== AT1G80030 protein (At1g80030), Arabidopsis thaliana ==

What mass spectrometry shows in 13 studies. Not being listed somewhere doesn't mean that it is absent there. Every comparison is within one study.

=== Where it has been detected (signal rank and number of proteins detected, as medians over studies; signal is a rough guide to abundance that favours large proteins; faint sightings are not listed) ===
* embryo; #710 of 1900 (1 study)
* leaf; #1400 of 3100 (4 studies, 1300 to 2300)
* leaf epidermis; #1900 of 3700 (1 study)
* seedling; #2200 of 4700 (5 studies, 1700 to 3000)
* leaf epidermis (Arabidopsis thaliana with Fusarium graminearum); #2400 of 3600 (1 study)

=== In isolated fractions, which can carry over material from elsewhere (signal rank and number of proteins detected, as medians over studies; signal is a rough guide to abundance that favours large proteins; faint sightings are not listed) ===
* shoot, thylakoids; #550 of 2600 (1 study)

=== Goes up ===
* whole seedlings of Arabidopsis thaliana Col-0 grown 3 days in the dark; 24 h white light vs 0 h (etiolated): 1.9-fold (n=3)
* whole seedlings of Arabidopsis thaliana Col-0 grown 3 days in the dark; 72 h white light vs 0 h (etiolated): 2.3-fold (n=3)
* whole seedlings of Arabidopsis thaliana Col-0 grown 3 days in the dark; 96 h white light vs 0 h (etiolated): 2.6-fold (n=3)

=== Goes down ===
* Arabidopsis thaliana Col-0 plants; nitrogen starvation vs control with nitrogen: 1.8-fold (n=4)
* Arabidopsis thaliana plants; carbon starvation vs control with carbon, in atg5 knockout: 3.3-fold (n=4)
* Arabidopsis thaliana plants; nitrogen starvation vs control with nitrogen, in atg5 knockout: 3.4-fold (n=4)
* Arabidopsis thaliana plants; carbon starvation vs control with carbon, in atg7 knockout: 2.3-fold (n=4)

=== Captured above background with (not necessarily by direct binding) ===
* anti-GFP pull-downs from 5-day-old Arabidopsis thaliana seedlings; TML-AP-2μ-linker-GFP pull-down vs Col-0 control pull-down: 3.3-fold (n=3)